Vitis vinifera VIT_17s0000g01740 (Putative aspartyl aminopeptidase)

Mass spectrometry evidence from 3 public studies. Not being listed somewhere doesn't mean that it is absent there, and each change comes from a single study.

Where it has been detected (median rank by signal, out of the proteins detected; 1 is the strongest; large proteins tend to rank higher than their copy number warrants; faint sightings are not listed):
- leaf petiole: #1200 of 3900 (1 study)
- berry skin (Vitis vinifera with Vitis labrusca): #570 of 820 (1 study)
- berry mesocarp: #750 of 1400 (1 study)
- leaf petiole (Vitis vinifera with Grapevine red blotch virus): #1300 of 4000 (1 study)
- leaf (Vitis vinifera with Grapevine red blotch virus): #1500 of 3000 (1 study)
- young leaf: #1300 of 2400 (1 study)
- young leaf (Vitis vinifera with Grapevine red blotch virus): #1400 of 2400 (1 study)
- leaf: #1500 of 2900 (1 study)